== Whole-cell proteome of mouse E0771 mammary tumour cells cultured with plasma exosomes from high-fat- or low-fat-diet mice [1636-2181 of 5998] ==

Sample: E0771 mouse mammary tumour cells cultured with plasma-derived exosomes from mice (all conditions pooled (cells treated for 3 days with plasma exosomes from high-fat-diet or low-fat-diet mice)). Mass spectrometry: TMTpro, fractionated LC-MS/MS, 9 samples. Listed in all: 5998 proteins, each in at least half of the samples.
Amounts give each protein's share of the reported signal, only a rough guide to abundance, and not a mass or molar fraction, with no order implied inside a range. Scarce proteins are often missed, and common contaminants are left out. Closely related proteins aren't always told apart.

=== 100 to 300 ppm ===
Acetoacetyl-CoA synthetase (Aacs); Multidrug resistance-associated protein 1 (Abcc1); ATP-binding cassette sub-family C member 4 (Abcc4); ATP-binding cassette sub-family D member 3 (Abcd3); Complex I assembly factor ACAD9, mitochondrial (Acad9); Long-chain specific acyl-CoA dehydrogenase, mitochondrial (Acadl); Very long-chain specific acyl-CoA dehydrogenase, mitochondrial (Acadvl); Cytosolic acyl coenzyme A thioester hydrolase (Acot7); Actin-like protein 6A (Actl6a); Actin-related protein 10 (Actr10); Activity-dependent neuroprotector homeobox protein (Adnp); AF4/FMR2 family member 4 (Aff4); A-kinase anchor protein 9 (Akap9); Delta-aminolevulinic acid dehydratase (Alad); Alpha-1,2-mannosyltransferase ALG9 (Alg9); Anaphase-promoting complex subunit 7 (Anapc7); tRNA endonuclease ANKZF1 (Ankzf1); AP-1 complex subunit mu-1 (Ap1m1); RNA helicase aquarius (Aqr); Arfaptin-1 (Arfip1).
Rho GTPase-activating protein 35 (Arhgap35); ADP-ribosylation factor-like protein 8B (Arl8b); Actin-related protein 2/3 complex subunit 2 (Arpc2); Tether containing UBX domain for GLUT4 (Aspscr1); ATP synthase F(1) complex subunit gamma, mitochondrial (Atp5f1c); ATP synthase peripheral stalk subunit b, mitochondrial (Atp5pb); V-type proton ATPase subunit G 1 (Atp6v1g1); 3'(2'),5'-bisphosphate nucleotidase 1 (Bpnt1); Complement C3 (C3); F-actin-capping protein subunit alpha-2 (Capza2); Protein CASC3 (Casc3); Cell cycle and apoptosis regulator protein 2 (Ccar2); Coiled-coil domain-containing protein 93 (Ccdc93); Cell division cycle protein 27 homolog (Cdc27); Cyclin-dependent kinase 13 (Cdk13); CDKN2A-interacting protein (Cdkn2aip); CDKN2AIP N-terminal-like protein (Cdkn2aipnl); Ceramide transfer protein (Cert1); Cilia- and flagella-associated protein 20 (Cfap20); Chromatin assembly factor 1 subunit A (Chaf1a).
Chromatin assembly factor 1 subunit B (Chaf1b); ATP-dependent Clp protease proteolytic subunit, mitochondrial (Clpp); N-acylneuraminate cytidylyltransferase (Cmas); CCR4-NOT transcription complex subunit 10 (Cnot10); CCR4-NOT transcription complex subunit 4 (Cnot4); 2',3'-cyclic-nucleotide 3'-phosphodiesterase (Cnp); Conserved oligomeric Golgi complex subunit 1 (Cog1); Collagen alpha-2(VI) chain (Col6a2); Carnitine O-palmitoyltransferase 2, mitochondrial (Cpt2); Adapter molecule crk (Crk); Cleavage stimulation factor subunit 3 (Cstf3); Transcriptional repressor CTCF (Ctcf); CTTNBP2 N-terminal-like protein (Cttnbp2nl); Cullin-3 (Cul3); Cullin-4A (Cul4a); Cytoplasmic FMR1-interacting protein 1 (Cyfip1); Drebrin-like protein (Dbnl); mRNA-decapping enzyme 1A (Dcp1a); Spliceosome RNA helicase Ddx39b (Ddx39b); Probable ATP-dependent RNA helicase DDX41 (Ddx41).
Probable ATP-dependent RNA helicase DDX52 (Ddx52); ATP-dependent RNA helicase DDX54 (Ddx54); Dehydrogenase/reductase SDR family member 1 (Dhrs1); Endoribonuclease Dicer (Dicer1); DNA methyltransferase 1-associated protein 1 (Dmap1); DnaJ homolog subfamily B member 4 (Dnajb4); Deoxynucleotidyltransferase terminal-interacting protein 2 (Dnttip2); Delta(3,5)-Delta(2,4)-dienoyl-CoA isomerase, mitochondrial (Ech1); Elongation factor-like GTPase 1 (Efl1); Eukaryotic translation initiation factor 1 (Eif1); Translation initiation factor eIF2B subunit epsilon (Eif2b5); Eukaryotic translation initiation factor 4E-binding protein 1 (Eif4ebp1); Ephrin type-A receptor 2 (Epha2); Electron transfer flavoprotein subunit beta (Etfb); Exocyst complex component 8 (Exoc8); Serine protease FAM111A (Fam111a); Protein FAM136A (Fam136a); Protein FAM50A (Fam50a); Four and a half LIM domains protein 2 (Fhl2); FH1/FH2 domain-containing protein 1 (Fhod1).
Alpha-ketoglutarate-dependent dioxygenase FTO (Fto); Lysosomal alpha-glucosidase (Gaa); Neutral alpha-glucosidase AB (Ganab); GTPase-activating protein and VPS9 domain-containing protein 1 (Gapvd1); Cytokine-like nuclear factor N-PAC (Glyr1); Mannose-1-phosphate guanylyltransferase catalytic subunit beta (Gmppb); G patch domain-containing protein 8 (Gpatch8); Gephyrin (Gphn); Growth factor receptor-bound protein 2 (Grb2); GrpE protein homolog 1, mitochondrial (Grpel1); Glycogen synthase kinase-3 beta (Gsk3b); General transcription factor 3C polypeptide 4 (Gtf3c4); Histone H2A.V (H2az2/H2az1); GDH/6PGL endoplasmic bifunctional protein (H6pd); Heme-binding protein 1 (Hebp1); Protein HEXIM1 (Hexim1); Heme oxygenase 2 (Hmox2); Heterogeneous nuclear ribonucleoprotein U-like protein 1 (Hnrnpul1); Heat shock 70 kDa protein 1A (Hspa1a/Hspa1b); Interleukin enhancer-binding factor 2 (Ilf2).
Lysine-specific demethylase 5A (Kdm5a); Alpha-ketoglutarate dehydrogenase component 4 (Kgd4); Kinesin-like protein KIF22 (Kif22); Kinesin-like protein KIF23 (Kif23); Laminin subunit beta-2 (Lamb2); Ragulator complex protein LAMTOR5 (Lamtor5); La-related protein 4B (Larp4b); Lipid droplet-associated hydrolase (Ldah); Lethal(2) giant larvae protein homolog 1 (Llgl1); Leucyl-cystinyl aminopeptidase (Lnpep); Leucine-rich repeat-containing protein 40 (Lrrc40); Leucine-rich repeat-containing protein 59 (Lrrc59); Putative RNA-binding protein Luc7-like 1 (Luc7l); Lymphocyte antigen 75 (Ly75); Melanoma-associated antigen D1 (Maged1); Dual specificity mitogen-activated protein kinase kinase 3 (Map2k3); Dual specificity mitogen-activated protein kinase kinase 7 (Map2k7); Mitogen-activated protein kinase kinase kinase kinase 4 (Map4k4); Mitogen-activated protein kinase 1 (Mapk1); Muscleblind-like protein 1 (Mbnl1).
Protein MEMO1 (Memo1); Methionine aminopeptidase 1 (Metap1); MICAL-like protein 2 (Micall2); Mesoderm induction early response protein 1 (Mier1); ATPase MORC2A (Morc2a); Multiple PDZ domain protein (Mpdz); Large ribosomal subunit protein uL10m (Mrpl10); Large ribosomal subunit protein mL37 (Mrpl37); Large ribosomal subunit protein mL46 (Mrpl46); Small ribosomal subunit protein uS15m (Mrps15); Protein misato homolog 1 (Msto1); Metastasis-associated protein MTA1 (Mta1); Serine/threonine-protein kinase mTOR (Mtor); Matrix-remodeling-associated protein 7 (Mxra7); Myosin light polypeptide 6 (Myl6); Unconventional myosin-XVIIIa (Myo18a); NEDD8-activating enzyme E1 regulatory subunit (Nae1); Neuron navigator 1 (Nav1); Nuclear cap-binding protein subunit 1 (Ncbp1); Nuclear cap-binding protein subunit 2 (Ncbp2).
Nck-associated protein 5-like (Nckap5l); Nuclear distribution protein nudE homolog 1 (Nde1); Adaptin ear-binding coat-associated protein 2 (Necap2); Ribosome quality control complex subunit NEMF (Nemf); 60S ribosomal export protein NMD3 (Nmd3); Glycylpeptide N-tetradecanoyltransferase 2 (Nmt2); Nucleoplasmin-3 (Npm3); GTPase NRas (Nras); N-terminal Xaa-Pro-Lys N-methyltransferase 1 (Ntmt1); NEDD8 ultimate buster 1 (Nub1); Iron-sulfur cluster transfer protein NUBPL (Nubpl); Nucleobindin-2 (Nucb2); ADP-ribose pyrophosphatase, mitochondrial (Nudt9); Nuclear pore complex protein Nup85 (Nup85); Ornithine aminotransferase, mitochondrial (Oat); Oxysterol-binding protein 1 (Osbp); Ubiquitin thioesterase OTUB1 (Otub1); Serine/threonine-protein kinase OSR1 (Oxsr1); P2X purinoceptor 7 (P2rx7); Polyadenylate-binding protein 2 (Pabpn1).
PALM2-AKAP2 fusion protein (Pakap); Pericentrin (Pcnt); Pyruvate dehydrogenase E1 component subunit beta, mitochondrial (Pdhb); PDZ and LIM domain protein 4 (Pdlim4); Peroxisomal membrane protein PEX14 (Pex14); Membrane-associated progesterone receptor component 1 (Pgrmc1); DNA polymerase alpha subunit B (Pola2); DNA-directed RNA polymerase I subunit RPA34 (Polr1g); DNA-directed RNA polymerases I, II, and III subunit RPABC1 (Polr2e); Suppressor of SWI4 1 homolog (Ppan); Peptidyl-prolyl cis-trans isomerase-like 4 (Ppil4); Protein phosphatase methylesterase 1 (Ppme1); Protein phosphatase 3 catalytic subunit alpha (Ppp3ca); Protein kinase C delta type (Prkcd); 26S proteasome non-ATPase regulatory subunit 5 (Psmd5); 26S proteasome non-ATPase regulatory subunit 7 (Psmd7); Proteasome activator complex subunit 2 (Psme2); Proteasome assembly chaperone 2 (Psmg2); Small ribosomal subunit protein mS39 (Ptcd3); Tyrosine-protein phosphatase non-receptor type 1 (Ptpn1).
Transcriptional activator protein Pur-alpha (Pura); Periodic tryptophan protein 1 homolog (Pwp1); KH domain-containing RNA-binding protein QKI (Qki); Ras-related protein Rab-31 (Rab31); Rab3 GTPase-activating protein non-catalytic subunit (Rab3gap2); RalA-binding protein 1 (Ralbp1); RB1-inducible coiled-coil protein 1 (Rb1cc1); Retinoblastoma-like protein 1 (Rbl1); RAB11-binding protein RELCH (Relch); DNA-binding protein REPIN1 (Repin1); Oligoribonuclease, mitochondrial (Rexo2); Serine/threonine-protein kinase RIO1 (Riok1); Ribosomal oxygenase 2 (Riox2); RING finger protein 214 (Rnf214); Ribosomal protein eL22-like 1 (Rpl22l1); Large ribosomal subunit protein eL43 (Rpl37a); Regulation of nuclear pre-mRNA domain-containing protein 2 (Rprd2); Small ribosomal subunit protein uS11 (Rps14); Deoxynucleoside triphosphate triphosphohydrolase SAMHD1 (Samhd1); Splicing factor, arginine/serine-rich 19 (Scaf1).
Signal peptidase complex catalytic subunit SEC11A (Sec11a); Protein SEC13 homolog (Sec13); Protein transport protein Sec61 subunit beta (Sec61b); Selenide, water dikinase 1 (Sephs1); Shugoshin 2A (Sgo2a); Serine hydroxymethyltransferase, cytosolic (Shmt1); Sarcolemmal membrane-associated protein (Slmap); Serine/threonine-protein kinase SMG1 (Smg1); Survival motor neuron protein (Smn1); WD40 repeat-containing protein SMU1 (Smu1); U2 small nuclear ribonucleoprotein A' (Snrpa1); Small nuclear ribonucleoprotein F (Snrpf); Sorting nexin-1 (Snx1); Sorting nexin-15 (Snx15); Transcription factor SOX-9 (Sox9); C-Jun-amino-terminal kinase-interacting protein 4 (Spag9); Kinetochore protein Spc25 (Spc25); Splicing regulatory glutamine/lysine-rich protein 1 (Srek1); Signal recognition particle subunit SRP54 (Srp54); Serine/arginine-rich splicing factor 3 (Srsf3).
Serine/arginine-rich splicing factor 5 (Srsf5); Serine/arginine-rich splicing factor 6 (Srsf6); Serine/arginine-rich splicing factor 7 (Srsf7); Protein SSXT (Ss18); Cohesin subunit SA-1 (Stag1); Signal transducer and activator of transcription 1 (Stat1); Serine/threonine-protein kinase 3 (Stk3); Syntaxin-binding protein 1 (Stxbp1); Syntaxin-binding protein 3 (Stxbp3); Surfeit locus protein 6 (Surf6); Transforming acidic coiled-coil-containing protein 3 (Tacc3); Transducin beta-like protein 2 (Tbl2); Transducin beta-like protein 3 (Tbl3); Transcription factor 20 (Tcf20); Terminal nucleotidyltransferase 4B (Tent4b); THO complex subunit 2 (Thoc2); THO complex subunit 5 homolog (Thoc5); Mitochondrial import inner membrane translocase subunit Tim13 (Timm13); Transmembrane 9 superfamily member 3 (Tm9sf3); Transmembrane protein 214 (Tmem214).
Protein disulfide-isomerase TMX3 (Tmx3); Transportin-3 (Tnpo3); Toll-interacting protein (Tollip); Torsin-1A-interacting protein 1 (Tor1aip1); tRNA (adenine(58)-N(1))-methyltransferase non-catalytic subunit TRM6 (Trmt6); Tetratricopeptide repeat protein 4 (Ttc4); Tubulin--tyrosine ligase-like protein 12 (Ttll12); Speckle targeted PIP5K1A-regulated poly(A) polymerase (Tut1); Ubiquitin-conjugating enzyme E2 N (Ube2n); Ubiquitin-protein ligase E3A (Ube3a); Ubiquitin conjugation factor E4 B (Ube4b); UDP-glucose 6-dehydrogenase (Ugdh); Uroporphyrinogen decarboxylase (Urod); Ubiquitin carboxyl-terminal hydrolase 24 (Usp24); U3 small nucleolar RNA-associated protein 4 homolog (Utp4); U3 small nucleolar RNA-associated protein 6 homolog (Utp6); Protein VAC14 homolog (Vac14); Vacuole membrane protein 1 (Vmp1); Vacuolar protein sorting-associated protein 26A (Vps26a); WW domain-binding protein 4 (Wbp4).
WD repeat-containing protein 26 (Wdr26); WD repeat-containing protein 46 (Wdr46); DNA repair protein XRCC1 (Xrcc1); Transcriptional repressor protein YY1 (Yy1); Zinc finger CCCH domain-containing protein 14 (Zc3h14); Palmitoyltransferase ZDHHC13 (Zdhhc13); Zinc finger X-chromosomal protein (Zfx); CAAX prenyl protease 1 homolog (Zmpste24); Zinc finger protein 280C (Znf280c); Zinc finger protein 330 (Znf330); Box C/D snoRNA protein 1 (Znhit6); Protein zwilch homolog (Zwilch); Zyxin (Zyx).

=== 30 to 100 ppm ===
Aladin (Aaas); AP2-associated protein kinase 1 (Aak1); Long-chain-fatty-acid--CoA ligase 5 (Acsl5); Beta-centractin (Actr1b); Alpha-adducin (Add1); Acylglycerol kinase, mitochondrial (Agk); Anoctamin-6 (Ano6); AP-3 complex subunit mu-1 (Ap3m1); Acylamino-acid-releasing enzyme (Apeh); Rho GTPase-activating protein 17 (Arhgap17); Rho guanine nucleotide exchange factor 10-like protein (Arhgef10l); AT-rich interactive domain-containing protein 2 (Arid2); E3 ubiquitin-protein ligase ARIH1 (Arih1); Actin-related protein 2/3 complex subunit 4 (Arpc4); Actin-related protein 2/3 complex subunit 5-like protein (Arpc5l); Acid ceramidase (Asah1); Activating signal cointegrator 1 complex subunit 3 (Ascc3); Set1/Ash2 histone methyltransferase complex subunit ASH2 (Ash2l); Outer mitochondrial transmembrane helix translocase (Atad1); Activating transcription factor 7-interacting protein 1 (Atf7ip); Autophagy-related protein 2 homolog B (Atg2b); ATP synthase F(0) complex subunit g, mitochondrial (Atp5mg).
V-type proton ATPase subunit H (Atp6v1h); Ataxin-3 (Atxn3); Beta-2-microglobulin (B2m); BAG family molecular chaperone regulator 5 (Bag5); BolA-like protein 1 (Bola1); Breast cancer type 1 susceptibility protein homolog (Brca1); Bromodomain-containing protein 1 (Brd1); Ribosome biogenesis protein BRX1 homolog (Brix1); Protein BRICK1 (Brk1); eIF5-mimic protein 2 (Bzw1); Calcium/calmodulin-dependent protein kinase type 1 (Camk1); Caspase-1 (Casp1); Caspase-3 (Casp3); Coiled-coil domain-containing protein 77 (Ccdc77); Cyclin-A2 (Ccna2); Cyclin-H (Ccnh); Cell division cycle protein 23 homolog (Cdc23); Cyclin-dependent kinase 11B (Cdk11b); Cofilin-2 (Cfl2); CDGSH iron-sulfur domain-containing protein 1 (Cisd1); Putative lipid scramblase CLPTM1 (Clptm1); CCR4-NOT transcription complex subunit 7 (Cnot7).
Coatomer subunit gamma-2 (Copg2); Oxygen-dependent coproporphyrinogen-III oxidase, mitochondrial (Cpox); Protein disulfide isomerase Creld2 (Creld2); Crk-like protein (Crkl); Quinone oxidoreductase (Cryz); Citrate synthase, mitochondrial (Cs); Procathepsin L (Ctsl); Spliceosome-associated protein CWC27 homolog (Cwc27); m7GpppX diphosphatase (Dcps); ATP-dependent DNA helicase DDX31 (Ddx31); Sphingolipid delta(4)-desaturase DES1 (Degs1); DENN domain-containing protein 4C (Dennd4c); ATP-dependent RNA helicase DHX8 (Dhx8); DIS3-like exonuclease 2 (Dis3l2); Dihydrolipoyllysine-residue acetyltransferase component of pyruvate dehydrogenase complex, mitochondrial (Dlat); DnaJ homolog subfamily B member 12 (Dnajb12); DnaJ homolog subfamily C member 3 (Dnajc3); DNA (cytosine-5)-methyltransferase 3A (Dnmt3a); Diphthine methyl ester synthase (Dph5); Protein dpy-30 homolog (Dpy30); Dr1-associated corepressor (Drap1); Developmentally-regulated GTP-binding protein 2 (Drg2).
tRNA-dihydrouridine(47) synthase [NAD(P)(+)]-like (Dus3l); Cytoplasmic dynein 1 light intermediate chain 2 (Dync1li2); Polycomb protein EED (Eed); EH domain-binding protein 1-like protein 1 (Ehbp1l1); Histone-lysine N-methyltransferase EHMT1 (Ehmt1); Elongator complex protein 2 (Elp2); ER membrane protein complex subunit 4 (Emc4); E1A-binding protein p400 (Ep400); Electron transfer flavoprotein-ubiquinone oxidoreductase, mitochondrial (Etfdh); Persulfide dioxygenase ETHE1, mitochondrial (Ethe1); Exocyst complex component 4 (Exoc4); Exosome complex component RRP43 (Exosc8); Fatty acid-binding protein, adipocyte (Fabp4); Protein FAM83G (Fam83g); Fanconi anemia group D2 protein homolog (Fancd2); Formin-like protein 3 (Fmnl3); 40S small subunit processome assembly factor 1 (Fsaf1); GA-binding protein alpha chain (Gabpa); Cyclin-G-associated kinase (Gak); Transcriptional repressor p66 alpha (Gatad2a); Glutamine amidotransferase-like class 1 domain-containing protein 1 (Gatd1); 2-amino-3-ketobutyrate coenzyme A ligase, mitochondrial (Gcat).
Flap endonuclease GEN homolog 1 (Gen1); GEM-interacting protein (Gmip); Guanine nucleotide-binding protein-like 1 (Gnl1); Golgin subfamily A member 2 (Golga2); Glycogen synthase kinase-3 alpha (Gsk3a); H-2 class I histocompatibility antigen, D-B alpha chain (H2-D1/H2-L); Histone deacetylase 1 (Hdac1); Histone deacetylase 2 (Hdac2); Histone deacetylase 4 (Hdac4); HEAT repeat-containing protein 5B (Heatr5b); Huntingtin-interacting protein 1-related protein (Hip1r); Holliday junction recognition protein (Hjurp); Non-histone chromosomal protein HMG-14 (Hmgn1); Homologous recombination OB-fold protein (Hrob); Estradiol 17-beta-dehydrogenase 11 (Hsd17b11); Very-long-chain 3-oxoacyl-CoA reductase (Hsd17b12); Isoleucine--tRNA ligase, mitochondrial (Iars2); Immunoglobulin-binding protein 1 (Igbp1); Integrator complex subunit 13 (IntS13); Integrator complex subunit 3 (Ints3); Integrin alpha-6 (Itga6); Integrin alpha-V (Itgav).
Inosine triphosphate pyrophosphatase (Itpa); Protein Jade-1 (Jade1); Tyrosine-protein kinase JAK1 (Jak1); Probable JmjC domain-containing histone demethylation protein 2C (Jmjd1c); Jupiter microtubule associated homolog 1 (Jpt1); KN motif and ankyrin repeat domain-containing protein 2 (Kank2); Kinesin-like protein KIF20A (Kif20a); Kinesin-like protein KIF2A (Kif2a); Kinesin-like protein KIF3A (Kif3a); DNA/RNA-binding protein KIN17 (Kin); Histone-lysine N-methyltransferase 2A (Kmt2a); Histone-lysine N-methyltransferase 2D (Kmt2d); Outer kinetochore KNL1 complex subunit KNL1 (Knl1); Kinetochore-associated protein 1 (Kntc1); Ragulator complex protein LAMTOR3 (Lamtor3); RNA polymerase-associated protein LEO1 (Leo1); Galectin-9 (Lgals9); Protein LLP homolog (Llph); Lamin-B2 (Lmnb2); Microtubule-associated protein RP/EB family member 2 (Mapre2); MAP/microtubule affinity-regulating kinase 3 (Mark3); Mediator of RNA polymerase II transcription subunit 12 (Med12).
tRNA (guanine-N(7)-)-methyltransferase (Mettl1); MICAL-like protein 1 (Micall1); Protein MIX23 (Mix23); Mannosyl-oligosaccharide glucosidase (Mogs); MORC family CW-type zinc finger protein 3 (Morc3); M-phase phosphoprotein 8 (Mphosph8); Large ribosomal subunit protein uL14m (Mrpl14); Large ribosomal subunit protein mL38 (Mrpl38); Large ribosomal subunit protein mL53 (Mrpl53); Large ribosomal subunit protein mL54 (Mrpl54); Small ribosomal subunit protein uS10m (Mrps10); Small ribosomal subunit protein uS7m (Mrps7); Microtubule cross-linking factor 2 (Mtcl2); Methionine synthase reductase (Mtrr); Unconventional myosin-Ie (Myo1e); Nucleus accumbens-associated protein 1 (Nacc1); Gamma-soluble NSF attachment protein (Napg); Nibrin (Nbn); Kinetochore protein NDC80 homolog (Ndc80); NADH dehydrogenase [ubiquinone] 1 beta subcomplex subunit 4 (Ndufb4); NADH dehydrogenase [ubiquinone] iron-sulfur protein 3, mitochondrial (Ndufs3); Negative elongation factor A (Nelfa).
Neogenin (Neo1); Transcriptional repressor NF-X1 (Nfx1); Ninein (Nin); Nischarin (Nisch); NF-kappa-B-repressing factor (Nkrf); Nucleolar protein 8 (Nol8); Nitric oxide synthase-interacting protein (Nosip); Nuclear receptor subfamily 2 group C member 1 (Nr2c1); Ribosome biogenesis protein NSA2 homolog (Nsa2); Cytosolic 5'-nucleotidase 3A (Nt5c3a); 5'-nucleotidase domain-containing protein 1 (Nt5dc1); FMR1-interacting protein NUFIP1 (Nufip1); Nuclear pore complex protein Nup133 (Nup133); OCIA domain-containing protein 1 (Ociad1); Succinyl-CoA:3-ketoacid coenzyme A transferase 1, mitochondrial (Oxct1); Protein mono-ADP-ribosyltransferase PARP3 (Parp3); Choline-phosphate cytidylyltransferase A (Pcyt1a); Phosducin-like protein 3 (Pdcl3); Xaa-Pro dipeptidase (Pepd); Glycerol-3-phosphate phosphatase (Pgp); Phosphatase and actin regulator 4 (Phactr4); PHD finger-like domain-containing protein 5A (Phf5a).
PHD finger protein 6 (Phf6); PH-interacting protein (Phip); Pyridoxal phosphate homeostasis protein (Plpbp); RNA-binding protein PNO1 (Pno1); DNA polymerase beta (Polb); DNA polymerase delta subunit 3 (Pold3); DNA polymerase epsilon catalytic subunit A (Pole); DNA-directed RNA polymerase I subunit RPA2 (Polr1b); DNA-directed RNA polymerase III subunit RPC2 (Polr3b); Peptidyl-prolyl cis-trans isomerase-like 3 (Ppil3); Neurabin-2 (Ppp1r9b); Thioredoxin-dependent peroxide reductase, mitochondrial (Prdx3); Peroxiredoxin-4 (Prdx4); Protein kinase C alpha type (Prkca); Prolyl-tRNA synthetase associated domain-containing protein 1 (Prorsd1); Exopolyphosphatase PRUNE1 (Prune1); Phosphoserine phosphatase (Psph); Serine/threonine-protein phosphatase 2A activator (Ptpa); Putative peptidyl-tRNA hydrolase PTRHD1 (Ptrhd1); Transcriptional regulator protein Pur-beta (Purb); tRNA pseudouridine synthase Pus10 (Pus10); Retinoic acid early-inducible protein 1-epsilon (Raet1e).
Ran-binding protein 3 (Ranbp3); RNA binding protein fox-1 homolog 2 (Rbfox2/Rbfox1); RNA-binding protein 15 (Rbm15); RNA-binding protein 3 (Rbm3); RNA-binding protein 38 (Rbm38/Rbm24); RNA-binding protein 39 (Rbm39); Reticulocalbin-2 (Rcn2); Rho-related GTP-binding protein RhoU (Rhou); Ribonuclease H2 subunit C (Rnaseh2c); Replication protein A 32 kDa subunit (Rpa2); Large ribosomal subunit protein eL31 (Rpl31); Large ribosomal subunit protein P1 (Rplp1); Ribosomal RNA-processing protein 7 homolog A (Rrp7a); Reticulon-3 (Rtn3); Protein S100-A4 (S100a4); Sorting and assembly machinery component 50 homolog (Samm50); Protein strawberry notch homolog 1 (Sbno1); 45 kDa calcium-binding protein (Sdf4); Translocation protein SEC63 homolog (Sec63); Histone-lysine N-methyltransferase SETDB1 (Setdb1); Probable helicase senataxin (Setx); Splicing factor 3B subunit 4 (Sf3b4).
Sphingosine-1-phosphate lyase 1 (Sgpl1); SHC SH2 domain-binding protein 1 (Shcbp1); Serine/threonine-protein kinase SIK3 (Sik3); Paired amphipathic helix protein Sin3b (Sin3b); Solute carrier family 12 member 4 (Slc12a4); Sorbin and SH3 domain-containing protein 1 (Sorbs1); Cytospin-B (Specc1); Cytospin-A (Specc1l); S1 RNA-binding domain-containing protein 1 (Srbd1); Serine/arginine repetitive matrix protein 1 (Srrm1); Succinate--CoA ligase [ADP-forming] subunit beta, mitochondrial (Sucla2); Polycomb protein Suz12 (Suz12); Transcription initiation factor TFIID subunit 1 (Taf1); Transcription initiation factor TFIID subunit 9 (Taf9/Taf9b); Phosphatidate cytidylyltransferase, mitochondrial (Tamm41); TBC1 domain family member 1 (Tbc1d1); F-box-like/WD repeat-containing protein TBL1XR1 (Tbl1xr1); Protein THEM6 (Them6); THUMP domain-containing protein 1 (Thumpd1); Tight junction-associated protein 1 (Tjap1); TNFAIP3-interacting protein 1 (Tnip1); Tensin-2 (Tns2).
TP53-binding protein 1 (Tp53bp1); Transformer-2 protein homolog beta (Tra2b); E3 ubiquitin-protein ligase TRIM56 (Trim56); Telomerase RNA component interacting RNase (Trir); CCA tRNA nucleotidyltransferase 1, mitochondrial (Trnt1); Tetratricopeptide repeat protein 27 (Ttc27); Tubulin gamma-1 chain (Tubg1/Tubg2); Uveal autoantigen with coiled-coil domains and ankyrin repeats (Uaca); Ubiquitin-like protein 5 (Ubl5); UBX domain-containing protein 1 (Ubxn1); E3 UFM1-protein ligase 1 (Ufl1); UTP--glucose-1-phosphate uridylyltransferase (Ugp2); Protein unc-45 homolog A (Unc45a); Regulator of nonsense transcripts 2 (Upf2); Cytochrome b-c1 complex subunit 1, mitochondrial (Uqcrc1); Cytochrome b-c1 complex subunit 2, mitochondrial (Uqcrc2); Cytochrome b-c1 complex subunit Rieske, mitochondrial (Uqcrfs1); Ubiquitin carboxyl-terminal hydrolase 39 (Usp39); Something about silencing protein 10 (Utp3); Intermembrane lipid transfer protein VPS13C (Vps13c); Syndetin (Vps50); WD repeat-containing protein 48 (Wdr48).
Methylosome protein WDR77 (Wdr77); WD repeat-containing protein 91 (Wdr91); Pre-mRNA-splicing regulator WTAP (Wtap); Exportin-7 (Xpo7); Zinc finger E-box-binding homeobox 2 (Zeb2); Zinc finger MYM-type protein 4 (Zmym4); DBIRD complex subunit ZNF326 (Znf326); Zinc finger protein 787 (Znf787); Zinc finger Ran-binding domain-containing protein 2 (Zranb2).